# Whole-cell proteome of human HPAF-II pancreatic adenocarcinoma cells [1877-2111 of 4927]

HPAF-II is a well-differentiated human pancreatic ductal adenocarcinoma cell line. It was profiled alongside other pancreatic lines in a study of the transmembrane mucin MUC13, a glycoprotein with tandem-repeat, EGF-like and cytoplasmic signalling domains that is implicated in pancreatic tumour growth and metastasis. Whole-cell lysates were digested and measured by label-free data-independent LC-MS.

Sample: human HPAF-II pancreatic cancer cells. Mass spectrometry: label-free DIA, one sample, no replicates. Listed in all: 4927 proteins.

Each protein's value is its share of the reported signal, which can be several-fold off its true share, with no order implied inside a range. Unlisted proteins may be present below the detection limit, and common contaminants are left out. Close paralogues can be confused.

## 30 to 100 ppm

| gene | protein name |
| --- | --- |
| AACS | Acetoacetyl-CoA synthetase |
| AASDHPPT | L-aminoadipate-semialdehyde dehydrogenase-phosphopantetheinyl transferase |
| ABCC1 | Multidrug resistance-associated protein 1 |
| ABCF1 | ATP-binding cassette sub-family F member 1 |
| ACADM | Medium-chain specific acyl-CoA dehydrogenase, mitochondrial |
| ACP6 | Lysophosphatidic acid phosphatase type 6 |
| ADISSP | Adipose-secreted signaling protein |
| ADRM1 | Proteasomal ubiquitin receptor ADRM1 |
| AGFG1 | Arf-GAP domain and FG repeat-containing protein 1 |
| AGPAT5 | 1-acyl-sn-glycerol-3-phosphate acyltransferase epsilon |
| AK4 | Adenylate kinase 4, mitochondrial |
| ANKLE2 | Ankyrin repeat and LEM domain-containing protein 2 |
| ANP32E | Acidic leucine-rich nuclear phosphoprotein 32 family member E |
| AP1S1 | AP-1 complex subunit sigma-1A |
| AP3M1 | AP-3 complex subunit mu-1 |
| APP | Amyloid-beta precursor protein |
| ARF5 | ADP-ribosylation factor 5 |
| ARFGAP1 | ADP-ribosylation factor GTPase-activating protein 1 |
| ARFGEF1 | Brefeldin A-inhibited guanine nucleotide-exchange protein 1 |
| ARL3 | ADP-ribosylation factor-like protein 3 |
| ASCC3 | Activating signal cointegrator 1 complex subunit 3 |
| ATP2B1 | Plasma membrane calcium-transporting ATPase 1 |
| ATP5ME | ATP synthase F(0) complex subunit e, mitochondrial |
| ATP5PF | ATP synthase peripheral stalk subunit F6, mitochondrial |
| AVL9 | Late secretory pathway protein AVL9 homolog |
| BAG3 | BAG family molecular chaperone regulator 3 |
| BCAS2 | Pre-mRNA-splicing factor SPF27 |
| BROX | BRO1 domain-containing protein BROX |
| CARM1 | Histone-arginine methyltransferase CARM1 |
| CASK | Peripheral plasma membrane protein CASK |
| CBFB | Core-binding factor subunit beta |
| CCDC127 | Coiled-coil domain-containing protein 127 |
| CD55 | Complement decay-accelerating factor |
| CHCHD4 | Mitochondrial intermembrane space import and assembly protein 40 |
| CHID1 | Chitinase domain-containing protein 1 |
| CHMP1A | Charged multivesicular body protein 1a |
| CHMP5 | Charged multivesicular body protein 5 |
| CIAO1 | Probable cytosolic iron-sulfur protein assembly protein CIAO1 |
| CIAPIN1 | Anamorsin |
| CMAS | N-acylneuraminate cytidylyltransferase |
| CMTR1 | Cap-specific mRNA (nucleoside-2'-O-)-methyltransferase 1 |
| COX7A2 | Cytochrome c oxidase subunit 7A2, mitochondrial |
| CPSF7 | Cleavage and polyadenylation specificity factor subunit 7 |
| CPT2 | Carnitine O-palmitoyltransferase 2, mitochondrial |
| CSNK2A2 | Casein kinase II subunit alpha' |
| CTR9 | RNA polymerase-associated protein CTR9 homolog |
| CYB5R1 | NADH-cytochrome b5 reductase 1 |
| CZIB | CXXC motif containing zinc binding protein |
| DAP3 | Small ribosomal subunit protein mS29 |
| DAZAP1 | DAZ-associated protein 1 |
| DCHS1 | Protocadherin-16 |
| DDX47 | Probable ATP-dependent RNA helicase DDX47 |
| DDX54 | ATP-dependent RNA helicase DDX54 |
| DFFA | DNA fragmentation factor subunit alpha |
| DHX29 | ATP-dependent RNA helicase DHX29 |
| DHX30 | ATP-dependent RNA helicase DHX30 |
| DLG3 | Disks large homolog 3 |
| DNAJA3 | DnaJ homolog subfamily A member 3, mitochondrial |
| DNAJC19 | Mitochondrial import inner membrane translocase subunit TIM14 |
| DNAJC3 | DnaJ homolog subfamily C member 3 |
| DPM1 | Dolichol-phosphate mannosyltransferase subunit 1 |
| DPM3 | Dolichol-phosphate mannosyltransferase subunit 3 |
| DPY30 | Protein dpy-30 homolog |
| EIF2B2 | Translation initiation factor eIF2B subunit beta |
| EIF2B3 | Translation initiation factor eIF2B subunit gamma |
| EIF2B4 | Translation initiation factor eIF2B subunit delta |
| ELMO3 | Engulfment and cell motility protein 3 |
| EML2 | Echinoderm microtubule-associated protein-like 2 |
| EPS15 | Epidermal growth factor receptor substrate 15 |
| ERGIC2 | Endoplasmic reticulum-Golgi intermediate compartment protein 2 |
| EXOSC2 | Exosome complex component RRP4 |
| FAM91A1 | Protein FAM91A1 |
| FDXR | NADPH:adrenodoxin oxidoreductase, mitochondrial |
| FIS1 | Mitochondrial fission 1 protein |
| FKBP8 | Peptidyl-prolyl cis-trans isomerase FKBP8 |
| FOXK1 | Forkhead box protein K1 |
| FTH1 | Ferritin heavy chain |
| FXR2 | RNA-binding protein FXR2 |
| GAA | Lysosomal alpha-glucosidase |
| GAK | Cyclin-G-associated kinase |
| GBE1 | 1,4-alpha-glucan-branching enzyme |
| GDPD3 | Lysophospholipase D GDPD3 |
| GGH | Gamma-glutamyl hydrolase |
| GMPR2 | GMP reductase 2 |
| GOPC | Golgi-associated PDZ and coiled-coil motif-containing protein |
| GPD1L | Glycerol-3-phosphate dehydrogenase 1-like protein |
| GPX8 | Probable glutathione peroxidase 8 |
| HDHD3 | Haloacid dehalogenase-like hydrolase domain-containing protein 3 |
| HPGD | 15-hydroxyprostaglandin dehydrogenase [NAD(+)] |
| IDH3G | Isocitrate dehydrogenase [NAD] subunit gamma, mitochondrial |
| IER3IP1 | Immediate early response 3-interacting protein 1 |
| IFT25 | Intraflagellar transport protein 25 homolog |
| IPO4 | Importin-4 |
| ITCH | E3 ubiquitin-protein ligase Itchy homolog |
| ITPRID2 | Protein ITPRID2 |
| KIFBP | KIF-binding protein |
| KPNA2 | Importin subunit alpha-1 |
| LAMTOR1 | Ragulator complex protein LAMTOR1 |
| LAMTOR3 | Ragulator complex protein LAMTOR3 |
| LAMTOR5 | Ragulator complex protein LAMTOR5 |
| LARP7 | La-related protein 7 |
| LIN7C | Protein lin-7 homolog C |
| LPCAT1 | Lysophosphatidylcholine acyltransferase 1 |
| LY75 | Lymphocyte antigen 75 |
| MACROH2A2 | Core histone macro-H2A.2 |
| MAGT1 | Dolichyl-diphosphooligosaccharide--protein glycosyltransferase subunit MAGT1 |
| MAN2A1 | Alpha-mannosidase 2 |
| MAP2K1 | Dual specificity mitogen-activated protein kinase kinase 1 |
| MAPK3 | Mitogen-activated protein kinase 3 |
| MFN1 | Mitofusin-1 |
| MOB1B | MOB kinase activator 1B |
| MRPL1 | Large ribosomal subunit protein uL1m |
| MRPL19 | Large ribosomal subunit protein bL19m |
| MRPL3 | Large ribosomal subunit protein uL3m |
| MRPL37 | Large ribosomal subunit protein mL37 |
| MRPL47 | Large ribosomal subunit protein uL29m |
| MRPS23 | Small ribosomal subunit protein mS23 |
| MRPS35 | Small ribosomal subunit protein mS35 |
| MRPS7 | Small ribosomal subunit protein uS7m |
| MRRF | Ribosome-recycling factor, mitochondrial |
| MTOR | Serine/threonine-protein kinase mTOR |
| MTX2 | Metaxin-2 |
| MX1 | Interferon-induced GTP-binding protein Mx1 |
| NAE1 | NEDD8-activating enzyme E1 regulatory subunit |
| NAPG | Gamma-soluble NSF attachment protein |
| NCAPH | Condensin complex subunit 2 |
| NCOA5 | Nuclear receptor coactivator 5 |
| NCSTN | Nicastrin |
| NDUFA13 | NADH dehydrogenase [ubiquinone] 1 alpha subcomplex subunit 13 |
| NDUFS3 | NADH dehydrogenase [ubiquinone] iron-sulfur protein 3, mitochondrial |
| NFKB2 | Nuclear factor NF-kappa-B p100 subunit |
| NIP7 | 60S ribosome subunit biogenesis protein NIP7 homolog |
| NLN | Neurolysin, mitochondrial |
| NMD3 | 60S ribosomal export protein NMD3 |
| NOC2L | Nucleolar complex protein 2 homolog |
| NOL6 | Nucleolar protein 6 |
| NPLOC4 | Nuclear protein localization protein 4 homolog |
| NPTN | Neuroplastin |
| NUDT4 | Diphosphoinositol polyphosphate phosphohydrolase 2 |
| NUP160 | Nuclear pore complex protein Nup160 |
| NUP188 | Nucleoporin NUP188 |
| NXF1 | Nuclear RNA export factor 1 |
| OCIAD1 | OCIA domain-containing protein 1 |
| OXA1L | Mitochondrial inner membrane protein OXA1L |
| PAIP1 | Polyadenylate-binding protein-interacting protein 1 |
| PC | Pyruvate carboxylase, mitochondrial |
| PFDN4 | Prefoldin subunit 4 |
| PHF6 | PHD finger protein 6 |
| PHLDA1 | Pleckstrin homology-like domain family A member 1 |
| PLBD1 | Phospholipase B-like 1 |
| PMM2 | Phosphomannomutase 2 |
| PMVK | Phosphomevalonate kinase |
| POLD1 | DNA polymerase delta catalytic subunit |
| POLR2A | DNA-directed RNA polymerase II subunit RPB1 |
| POLR2E | DNA-directed RNA polymerases I, II, and III subunit RPABC1 |
| PPCS | Phosphopantothenate--cysteine ligase |
| PPIE | Peptidyl-prolyl cis-trans isomerase E |
| PPIH | Peptidyl-prolyl cis-trans isomerase H |
| PPP4R3A | Serine/threonine-protein phosphatase 4 regulatory subunit 3A |
| PROCR | Endothelial protein C receptor |
| PRPS1 | Ribose-phosphate pyrophosphokinase 1 |
| PUM3 | Pumilio homolog 3 |
| PURA | Transcriptional activator protein Pur-alpha |
| PYCR3 | Pyrroline-5-carboxylate reductase 3 |
| RBM10 | RNA-binding protein 10 |
| RBM3 | RNA-binding protein 3 |
| RBM47 | RNA-binding protein 47 |
| RBMS2 | RNA-binding motif, single-stranded-interacting protein 2 |
| RCOR1 | REST corepressor 1 |
| RDH10 | Retinol dehydrogenase 10 |
| RFC3 | Replication factor C subunit 3 |
| RFC4 | Replication factor C subunit 4 |
| RHEB | GTP-binding protein Rheb |
| RHOF | Rho-related GTP-binding protein RhoF |
| RMDN1 | Regulator of microtubule dynamics protein 1 |
| RMDN3 | Regulator of microtubule dynamics protein 3 |
| RPA3 | Replication protein A 14 kDa subunit |
| RPL36AL | Ribosomal protein eL42-like |
| RPL7L1 | Ribosomal protein uL30-like |
| RPS6KA4 | Ribosomal protein S6 kinase alpha-4 |
| RRP1 | Ribosomal RNA processing protein 1 homolog A |
| RRP1B | Ribosomal RNA processing protein 1 homolog B |
| RRS1 | Ribosome biogenesis regulatory protein homolog |
| RTCA | RNA 3'-terminal phosphate cyclase |
| SAR1B | Small COPII coat GTPase SAR1B |
| SARG | Specifically androgen-regulated gene protein |
| SCAMP3 | Secretory carrier-associated membrane protein 3 |
| SCO1 | Protein SCO1 homolog, mitochondrial |
| SEC16A | Protein transport protein Sec16A |
| SERPINB8 | Serpin B8 |
| SETD3 | Actin-histidine N-methyltransferase |
| SH3BGRL | Adapter SH3BGRL |
| SH3GL1 | Endophilin-A2 |
| SHMT1 | Serine hydroxymethyltransferase, cytosolic |
| SHTN1 | Shootin-1 |
| SKIC3 | Superkiller complex protein 3 |
| SMCHD1 | Structural maintenance of chromosomes flexible hinge domain-containing protein 1 |
| SNW1 | SNW domain-containing protein 1 |
| SRPK1 | SRSF protein kinase 1 |
| SSH3 | Protein phosphatase Slingshot homolog 3 |
| STAM | Signal transducing adapter molecule 1 |
| STK10 | Serine/threonine-protein kinase 10 |
| SUN2 | SUN domain-containing protein 2 |
| SUPT6H | Transcription elongation factor SPT6 |
| SYTL4 | Synaptotagmin-like protein 4 |
| TACC2 | Transforming acidic coiled-coil-containing protein 2 |
| TBC1D15 | TBC1 domain family member 15 |
| TBCD | Tubulin-specific chaperone D |
| TBK1 | Serine/threonine-protein kinase TBK1 |
| TFG | Protein TFG |
| TIMM8A | Mitochondrial import inner membrane translocase subunit Tim8 A |
| TMED3 | Transmembrane emp24 domain-containing protein 3 |
| TMEM41B | Transmembrane protein 41B |
| TNS3 | Tensin-3 |
| TOMM22 | Mitochondrial import receptor subunit TOM22 homolog |
| TOR1AIP2 | Torsin-1A-interacting protein 2 |
| TP53I11 | Tumor protein p53-inducible protein 11 |
| TPP1 | Tripeptidyl-peptidase 1 |
| TRAM1 | Translocating chain-associated membrane protein 1 |
| TRIM47 | E3 ubiquitin-protein ligase TRIM47 |
| TSG101 | Tumor susceptibility gene 101 protein |
| TSNAX | Translin-associated protein X |
| TUBG1 | Tubulin gamma-1 chain |
| UBXN1 | UBX domain-containing protein 1 |
| UBXN7 | UBX domain-containing protein 7 |
| UPP1 | Uridine phosphorylase 1 |
| UQCRQ | Cytochrome b-c1 complex subunit 8 |
| USP10 | Ubiquitin carboxyl-terminal hydrolase 10 |
| UTP15 | U3 small nucleolar RNA-associated protein 15 homolog |
| VAMP3 | Vesicle-associated membrane protein 3 |
| VPS28 | Vacuolar protein sorting-associated protein 28 homolog |
| WDHD1 | WD repeat and HMG-box DNA-binding protein 1 |
| XPO7 | Exportin-7 |
| ZFR | Zinc finger RNA-binding protein |
| ZYX | Zyxin |